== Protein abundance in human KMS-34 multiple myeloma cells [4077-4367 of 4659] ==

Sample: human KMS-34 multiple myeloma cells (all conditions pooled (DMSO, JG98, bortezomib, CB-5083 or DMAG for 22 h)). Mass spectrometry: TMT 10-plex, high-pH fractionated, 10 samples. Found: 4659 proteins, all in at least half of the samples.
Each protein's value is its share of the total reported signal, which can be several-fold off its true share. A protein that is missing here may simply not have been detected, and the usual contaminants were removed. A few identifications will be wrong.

MRFAP1 (MORF4 family-associated protein 1): 13 ppm; HJURP (Holliday junction recognition protein): 13 ppm; RPS6KA5 (Ribosomal protein S6 kinase alpha-5): 13 ppm; ZC3H3 (Zinc finger CCCH domain-containing protein 3): 13 ppm; STING1 (Stimulator of interferon genes protein): 13 ppm; PSMC3IP (Homologous-pairing protein 2 homolog): 13 ppm; ELOVL1 (Very long chain fatty acid elongase 1): 13 ppm; SHFL (Shiftless antiviral inhibitor of ribosomal frameshifting protein): 13 ppm; PEX1 (Peroxisomal ATPase PEX1): 13 ppm; MACO1 (Macoilin): 13 ppm; SIRT6 (NAD-dependent protein deacylase sirtuin-6): 13 ppm; GINS1 (DNA replication complex GINS protein PSF1): 13 ppm; ANKFY1 (Rabankyrin-5): 13 ppm; MRPL10 (Large ribosomal subunit protein uL10m): 13 ppm; OVCA2 (Esterase OVCA2): 13 ppm; OXLD1 (Oxidoreductase-like domain-containing protein 1): 12 ppm; VPS41 (Vacuolar protein sorting-associated protein 41 homolog): 12 ppm; WRN (Bifunctional 3'-5' exonuclease/ATP-dependent helicase WRN): 12 ppm; RECQL5 (ATP-dependent DNA helicase Q5): 12 ppm; DAP (Death-associated protein 1): 12 ppm; MTERF3 (Transcription termination factor 3, mitochondrial): 12 ppm; TCAF1 (TRPM8 channel-associated factor 1): 12 ppm.
LIX1L (LIX1-like protein): 12 ppm; GMEB2 (Glucocorticoid modulatory element-binding protein 2): 12 ppm; SIPA1 (Signal-induced proliferation-associated protein 1): 12 ppm; RAB11FIP5 (Rab11 family-interacting protein 5): 12 ppm; LCLAT1 (Lysocardiolipin acyltransferase 1): 12 ppm; LENG1 (Leukocyte receptor cluster member 1): 12 ppm; QDPR (Dihydropteridine reductase): 12 ppm; MAFG (Transcription factor MafG): 12 ppm; MFF (Mitochondrial fission factor): 12 ppm; OGFOD1 (Prolyl 3-hydroxylase OGFOD1): 12 ppm; DTNBP1 (Dysbindin): 12 ppm; RNF34 (E3 ubiquitin-protein ligase RNF34): 12 ppm; NSMCE1 (Non-structural maintenance of chromosomes element 1 homolog): 12 ppm; SLFN13 (Schlafen family member 13): 12 ppm; STX16 (Syntaxin-16): 12 ppm; ACSF3 (Malonate--CoA ligase ACSF3, mitochondrial): 12 ppm; GCLC (Glutamate--cysteine ligase catalytic subunit): 12 ppm; SDCBP (Syntenin-1): 12 ppm; PUS7L (Pseudouridylate synthase PUS7L): 12 ppm; NCEH1 (Neutral cholesterol ester hydrolase 1): 12 ppm; UBN2 (Ubinuclein-2): 12 ppm; DNAJC17 (DnaJ homolog subfamily C member 17): 12 ppm.
NCKAP1 (Nck-associated protein 1): 12 ppm; CLK3 (Dual specificity protein kinase CLK3): 12 ppm; SNTB2 (Beta-2-syntrophin): 12 ppm; P2RX7 (P2X purinoceptor 7): 12 ppm; SH2D3C (SH2 domain-containing protein 3C): 12 ppm; PRUNE1 (Exopolyphosphatase PRUNE1): 12 ppm; C19orf47 (Uncharacterized protein C19orf47): 12 ppm; NFYB (Nuclear transcription factor Y subunit beta): 12 ppm; RHOB (Rho-related GTP-binding protein RhoB): 12 ppm; ALKBH2 (DNA oxidative demethylase ALKBH2): 12 ppm; FGD3 (FYVE, RhoGEF and PH domain-containing protein 3): 12 ppm; OGFOD3 (2-oxoglutarate and iron-dependent oxygenase domain-containing protein 3): 12 ppm; CHTF18 (Chromosome transmission fidelity protein 18 homolog): 12 ppm; TANGO6 (Transport and Golgi organization protein 6 homolog): 12 ppm; CD46 (Membrane cofactor protein): 12 ppm; MRPL52 (Large ribosomal subunit protein mL52): 12 ppm; SINHCAF (SIN3-HDAC complex-associated factor): 12 ppm; NCAPH2 (Condensin-2 complex subunit H2): 12 ppm; PHF3 (PHD finger protein 3): 11 ppm; TIMM29 (Mitochondrial import inner membrane translocase subunit Tim29): 11 ppm; AKAP10 (A-kinase anchor protein 10, mitochondrial): 11 ppm; MRS2 (Magnesium transporter MRS2 homolog, mitochondrial): 11 ppm.
BET1 (BET1 homolog): 11 ppm; TRIP11 (Thyroid receptor-interacting protein 11): 11 ppm; SRXN1 (Sulfiredoxin-1): 11 ppm; SLC25A42 (Mitochondrial coenzyme A transporter SLC25A42): 11 ppm; HARS2 (Histidine--tRNA ligase, mitochondrial): 11 ppm; HACD2 (Very-long-chain (3R)-3-hydroxyacyl-CoA dehydratase 2): 11 ppm; SERPINB8 (Serpin B8): 11 ppm; CENPB (Major centromere autoantigen B): 11 ppm; MED12 (Mediator of RNA polymerase II transcription subunit 12): 11 ppm; COG3 (Conserved oligomeric Golgi complex subunit 3): 11 ppm; PDPR (Pyruvate dehydrogenase phosphatase regulatory subunit, mitochondrial): 11 ppm; CCDC134 (Coiled-coil domain-containing protein 134): 11 ppm; VIPAS39 (Spermatogenesis-defective protein 39 homolog): 11 ppm; TEX30 (Testis-expressed protein 30): 11 ppm; ZNHIT2 (Zinc finger HIT domain-containing protein 2): 11 ppm; STK17A (Serine/threonine-protein kinase 17A): 11 ppm; TOR2A (Torsin-2A): 11 ppm; MED13L (Mediator of RNA polymerase II transcription subunit 13-like): 11 ppm; PLEKHH3 (Pleckstrin homology domain-containing family H member 3): 11 ppm; RALB (Ras-related protein Ral-B): 11 ppm; KIF20A (Kinesin-like protein KIF20A): 11 ppm; DSCC1 (Sister chromatid cohesion protein DCC1): 11 ppm.
ZC3H8 (Zinc finger CCCH domain-containing protein 8): 11 ppm; RPS27L (Ribosomal protein eS27-like): 11 ppm; GCA (Grancalcin): 11 ppm; C2CD2L (Phospholipid transfer protein C2CD2L): 11 ppm; VPS26B (Vacuolar protein sorting-associated protein 26B): 11 ppm; KMT2C (Histone-lysine N-methyltransferase 2C): 11 ppm; RPAP1 (RNA polymerase II-associated protein 1): 11 ppm; NAV1 (Neuron navigator 1): 11 ppm; TTC19 (Tetratricopeptide repeat protein 19, mitochondrial): 11 ppm; PRPSAP1 (Phosphoribosyl pyrophosphate synthase-associated protein 1): 11 ppm; C17orf75 (Protein Njmu-R1): 11 ppm; MVK (Mevalonate kinase): 11 ppm; GINS4 (DNA replication complex GINS protein SLD5): 11 ppm; AP1S1 (AP-1 complex subunit sigma-1A): 11 ppm; EBP (3-beta-hydroxysteroid-Delta(8),Delta(7)-isomerase): 11 ppm; CHEK2 (Serine/threonine-protein kinase Chk2): 11 ppm; METTL26 (Methyltransferase-like 26): 11 ppm; DIPK2A (Divergent protein kinase domain 2A): 11 ppm; DOK2 (Docking protein 2): 11 ppm; KLF16 (Krueppel-like factor 16): 11 ppm; AIDA (Axin interactor, dorsalization-associated protein): 11 ppm; HECTD4 (Probable E3 ubiquitin-protein ligase HECTD4): 11 ppm.
BAG5 (BAG family molecular chaperone regulator 5): 11 ppm; NXT1 (NTF2-related export protein 1): 11 ppm; MAP2K6 (Dual specificity mitogen-activated protein kinase kinase 6): 11 ppm; RAD54L2 (Helicase ARIP4): 11 ppm; MICALL1 (MICAL-like protein 1): 11 ppm; MBD4 (Methyl-CpG-binding domain protein 4): 11 ppm; SMARCAD1 (SWI/SNF-related matrix-associated actin-dependent regulator of chromatin subfamily A containing DEAD/H box 1): 11 ppm; TANK (TRAF family member-associated NF-kappa-B activator): 11 ppm; CNOT4 (CCR4-NOT transcription complex subunit 4): 11 ppm; TAF6 (Transcription initiation factor TFIID subunit 6): 11 ppm; ZMYND11 (Zinc finger MYND domain-containing protein 11): 11 ppm; GAB1 (GRB2-associated-binding protein 1): 11 ppm; IFIT2 (Interferon-induced protein with tetratricopeptide repeats 2): 11 ppm; ZGPAT (Zinc finger CCCH-type with G patch domain-containing protein): 11 ppm; FIS1 (Mitochondrial fission 1 protein): 10 ppm; UBE2E3 (Ubiquitin-conjugating enzyme E2 E3): 10 ppm; BUD13 (BUD13 homolog): 10 ppm; PLCD1 (1-phosphatidylinositol 4,5-bisphosphate phosphodiesterase delta-1): 10 ppm; PPL (Periplakin): 10 ppm; TRMT5 (tRNA (guanine(37)-N(1))-methyltransferase): 10 ppm; PARS2 (Probable proline--tRNA ligase, mitochondrial): 10 ppm; ZFC3H1 (Zinc finger C3H1 domain-containing protein): 10 ppm.
ETFRF1 (Electron transfer flavoprotein regulatory factor 1): 10 ppm; NCAM1 (Neural cell adhesion molecule 1): 10 ppm; UBE2R2 (Ubiquitin-conjugating enzyme E2 R2): 10 ppm; N4BP1 (NEDD4-binding protein 1): 10 ppm; MED22 (Mediator of RNA polymerase II transcription subunit 22): 10 ppm; ROCK2 (Rho-associated protein kinase 2): 10 ppm; GXYLT1 (Glucoside xylosyltransferase 1): 10 ppm; GPBP1 (Vasculin): 10 ppm; SH3BP5L (SH3 domain-binding protein 5-like): 10 ppm; GALNT6 (Polypeptide N-acetylgalactosaminyltransferase 6): 10 ppm; ATP6AP1 (V-type proton ATPase subunit S1): 10 ppm; DDX52 (Probable ATP-dependent RNA helicase DDX52): 10 ppm; INPP1 (Inositol polyphosphate 1-phosphatase): 10 ppm; PPM1F (Protein phosphatase 1F): 10 ppm; FCF1 (rRNA-processing protein FCF1 homolog): 10 ppm; SUN1 (SUN domain-containing protein 1): 10 ppm; MRPL54 (Large ribosomal subunit protein mL54): 10 ppm; PLEKHA2 (Pleckstrin homology domain-containing family A member 2): 10 ppm; CDC123 (Translation initiation factor eIF2 assembly protein): 10 ppm; KCTD12 (BTB/POZ domain-containing protein KCTD12): 10 ppm; CDCA7L (Cell division cycle-associated 7-like protein): 10 ppm; GLMN (Glomulin): 10 ppm.
EPHB2 (Ephrin type-B receptor 2): 9.9 ppm; GLIPR1 (Glioma pathogenesis-related protein 1): 9.9 ppm; CDK4 (Cyclin-dependent kinase 4): 9.8 ppm; PHF8 (Histone lysine demethylase PHF8): 9.8 ppm; SURF2 (Surfeit locus protein 2): 9.8 ppm; GINS2 (DNA replication complex GINS protein PSF2): 9.8 ppm; MKLN1 (Muskelin): 9.8 ppm; NSMCE3 (Non-structural maintenance of chromosomes element 3 homolog): 9.7 ppm; APTX (Aprataxin): 9.7 ppm; CIT (Citron Rho-interacting kinase): 9.7 ppm; MCRIP2 (MAPK regulated corepressor interacting protein 2): 9.7 ppm; COG4 (Conserved oligomeric Golgi complex subunit 4): 9.7 ppm; ATG13 (Autophagy-related protein 13): 9.6 ppm; CDH2/CDH4 (Cadherin-2): 9.6 ppm; TAMM41 (Phosphatidate cytidylyltransferase, mitochondrial): 9.6 ppm; AAK1 (AP2-associated protein kinase 1): 9.6 ppm; INO80E (INO80 complex subunit E): 9.6 ppm; TUBGCP3 (Gamma-tubulin complex component 3): 9.6 ppm; PRKAR2B (cAMP-dependent protein kinase type II-beta regulatory subunit): 9.6 ppm; SAR1B (Small COPII coat GTPase SAR1B): 9.6 ppm; IBA57 (Iron-sulfur cluster assembly factor IBA57, mitochondrial): 9.5 ppm; CDCA2 (Cell division cycle-associated protein 2): 9.5 ppm.
PPFIBP1 (Liprin-beta-1): 9.5 ppm; QRSL1 (Glutamyl-tRNA(Gln) amidotransferase subunit A, mitochondrial): 9.5 ppm; IRS1 (Insulin receptor substrate 1): 9.5 ppm; KHDC4 (KH homology domain-containing protein 4): 9.4 ppm; SNX27 (Sorting nexin-27): 9.4 ppm; CLASRP (CLK4-associating serine/arginine rich protein): 9.4 ppm; NDUFAB1 (Acyl carrier protein, mitochondrial): 9.4 ppm; SCOC (Short coiled-coil protein): 9.4 ppm; LANCL2 (LanC-like protein 2): 9.4 ppm; ACTR5 (Actin-related protein 5): 9.4 ppm; TRAPPC11 (Trafficking protein particle complex subunit 11): 9.4 ppm; MRPL32 (Large ribosomal subunit protein bL32m): 9.4 ppm; RUFY3 (Protein RUFY3): 9.3 ppm; LRRFIP2 (Leucine-rich repeat flightless-interacting protein 2): 9.3 ppm; ST3GAL1 (CMP-N-acetylneuraminate-beta-galactosamide-alpha-2,3-sialyltransferase 1): 9.3 ppm; ALKBH6 (Probable RNA/DNA demethylase ALKBH6): 9.3 ppm; IRAK1 (Interleukin-1 receptor-associated kinase 1): 9.2 ppm; RFX1 (MHC class II regulatory factor RFX1): 9.2 ppm; PHKG2 (Phosphorylase b kinase gamma catalytic chain, liver/testis isoform): 9.2 ppm; RMI2 (RecQ-mediated genome instability protein 2): 9.1 ppm; POFUT2 (GDP-fucose protein O-fucosyltransferase 2): 9.1 ppm; NDUFAF6 (NADH dehydrogenase (ubiquinone) complex I, assembly factor 6): 9.1 ppm.
PLD3 (5'-3' exonuclease PLD3): 9.1 ppm; ERCC3 (General transcription and DNA repair factor IIH helicase/translocase subunit XPB): 9.1 ppm; C15orf40 (UPF0235 protein C15orf40): 9.1 ppm; TAPT1 (Transmembrane anterior posterior transformation protein 1 homolog): 9 ppm; ZNF516 (Zinc finger protein 516): 9 ppm; COG7 (Conserved oligomeric Golgi complex subunit 7): 9 ppm; ERCC5 (DNA excision repair protein ERCC-5): 8.9 ppm; ZHX2 (Zinc fingers and homeoboxes protein 2): 8.9 ppm; MTCH1 (Mitochondrial carrier homolog 1): 8.8 ppm; SLC25A19 (Mitochondrial thiamine pyrophosphate carrier): 8.8 ppm; TIMM22 (Mitochondrial import inner membrane translocase subunit Tim22): 8.8 ppm; PUS3 (tRNA pseudouridine(38/39) synthase): 8.8 ppm; UPP1 (Uridine phosphorylase 1): 8.8 ppm; ACOX1 (Peroxisomal acyl-coenzyme A oxidase 1): 8.8 ppm; CDCA5 (Sororin): 8.8 ppm; RICTOR (Rapamycin-insensitive companion of mTOR): 8.7 ppm; ANO10 (Anoctamin-10): 8.7 ppm; PKP4 (Plakophilin-4): 8.7 ppm; MAZ (Myc-associated zinc finger protein): 8.7 ppm; TENT4B (Terminal nucleotidyltransferase 4B): 8.7 ppm; GEMIN4 (Gem-associated protein 4): 8.7 ppm; RPUSD4 (Pseudouridylate synthase RPUSD4, mitochondrial): 8.7 ppm.
SPRYD4 (SPRY domain-containing protein 4): 8.7 ppm; VGLL4 (Transcription cofactor vestigial-like protein 4): 8.7 ppm; UBIAD1 (UbiA prenyltransferase domain-containing protein 1): 8.7 ppm; STARD7 (StAR-related lipid transfer protein 7, mitochondrial): 8.6 ppm; PPP6R2 (Serine/threonine-protein phosphatase 6 regulatory subunit 2): 8.6 ppm; TMEM41B (Transmembrane protein 41B): 8.6 ppm; FHIP2A (FHF complex subunit HOOK interacting protein 2A): 8.6 ppm; FAM111A (Serine protease FAM111A): 8.5 ppm; KIAA2013 (Uncharacterized protein KIAA2013): 8.5 ppm; BCL2L13 (Bcl-2-like protein 13): 8.5 ppm; CHD8 (Chromodomain-helicase-DNA-binding protein 8): 8.5 ppm; SETD2 (Histone-lysine N-methyltransferase SETD2): 8.4 ppm; LAGE3 (EKC/KEOPS complex subunit LAGE3): 8.4 ppm; GATD1 (Glutamine amidotransferase-like class 1 domain-containing protein 1): 8.4 ppm; PNPLA6 (Patatin-like phospholipase domain-containing protein 6): 8.4 ppm; ELF2 (ETS-related transcription factor Elf-2): 8.4 ppm; WASL (Actin nucleation-promoting factor WASL): 8.4 ppm; DNLZ (DNL-type zinc finger protein): 8.4 ppm; MED24 (Mediator of RNA polymerase II transcription subunit 24): 8.4 ppm; ANKMY2 (Ankyrin repeat and MYND domain-containing protein 2): 8.3 ppm; PRIM2 (DNA primase large subunit): 8.3 ppm; SAP30L (Histone deacetylase complex subunit SAP30L): 8.3 ppm.
NCF1C/NCF1/NCF1B (Putative neutrophil cytosol factor 1C): 8.3 ppm; DDX49 (Probable ATP-dependent RNA helicase DDX49): 8.2 ppm; CLN6 (Ceroid-lipofuscinosis neuronal protein 6): 8.2 ppm; TMEM115 (Transmembrane protein 115): 8.2 ppm; ZWINT (Outer kinetochore KNL1 complex subunit ZWINT): 8.2 ppm; MED6 (Mediator of RNA polymerase II transcription subunit 6): 8.2 ppm; AGAP3 (Arf-GAP with GTPase, ANK repeat and PH domain-containing protein 3): 8.2 ppm; ETV3 (ETS translocation variant 3): 8.1 ppm; CBL (E3 ubiquitin-protein ligase CBL): 8.1 ppm; C19orf25 (UPF0449 protein C19orf25): 8.1 ppm; UNC93B1 (Protein unc-93 homolog B1): 8.1 ppm; RRN3 (RNA polymerase I-specific transcription initiation factor RRN3): 8.1 ppm; CREG1 (Protein CREG1): 8 ppm; NFE2L1 (Endoplasmic reticulum membrane sensor NFE2L1): 8 ppm; PAIP2B (Polyadenylate-binding protein-interacting protein 2B): 8 ppm; SNIP1 (Smad nuclear-interacting protein 1): 8 ppm; ARL2BP (ADP-ribosylation factor-like protein 2-binding protein): 7.9 ppm; METTL2A (tRNA N(3)-cytidine methyltransferase METTL2A): 7.9 ppm; TMEM192 (Transmembrane protein 192): 7.9 ppm; CYB5R4 (Cytochrome b5 reductase 4): 7.8 ppm; CLK1/CLK4 (Dual specificity protein kinase CLK1): 7.8 ppm; ITCH (E3 ubiquitin-protein ligase Itchy homolog): 7.8 ppm.
MARCHF5 (E3 ubiquitin-protein ligase MARCHF5): 7.8 ppm; ZDHHC5 (Palmitoyltransferase ZDHHC5): 7.7 ppm; TOR1AIP2 (Torsin-1A-interacting protein 2): 7.7 ppm; SMG1 (Serine/threonine-protein kinase SMG1): 7.7 ppm; BAK1 (Bcl-2 homologous antagonist/killer): 7.7 ppm; EIF1B (Eukaryotic translation initiation factor 1b): 7.7 ppm; TSPO (Translocator protein): 7.7 ppm; KANSL2 (KAT8 regulatory NSL complex subunit 2): 7.7 ppm; RHOT1 (Mitochondrial Rho GTPase 1): 7.7 ppm; SAMD4B (Protein Smaug homolog 2): 7.6 ppm; SYF2 (Pre-mRNA-splicing factor SYF2): 7.6 ppm; ELP5 (Elongator complex protein 5): 7.6 ppm; IPO8 (Importin-8): 7.6 ppm; IREB2 (Iron-responsive element-binding protein 2): 7.5 ppm; WNT5B/WNT5A (Protein Wnt-5b): 7.5 ppm; ANAPC1 (Anaphase-promoting complex subunit 1): 7.5 ppm; CFDP1 (Craniofacial development protein 1): 7.5 ppm; USP24 (Ubiquitin carboxyl-terminal hydrolase 24): 7.5 ppm; RTN3 (Reticulon-3): 7.5 ppm; PHF20L1 (PHD finger protein 20-like protein 1): 7.5 ppm; MINDY1 (Ubiquitin carboxyl-terminal hydrolase MINDY-1): 7.5 ppm; ANAPC16 (Anaphase-promoting complex subunit 16): 7.5 ppm.
TRAPPC9 (Trafficking protein particle complex subunit 9): 7.5 ppm; RCAN1 (Calcipressin-1): 7.5 ppm; GDE1 (Glycerophosphodiester phosphodiesterase 1): 7.4 ppm; SPRYD7 (SPRY domain-containing protein 7): 7.4 ppm; DNAJC14 (DnaJ homolog subfamily C member 14): 7.4 ppm.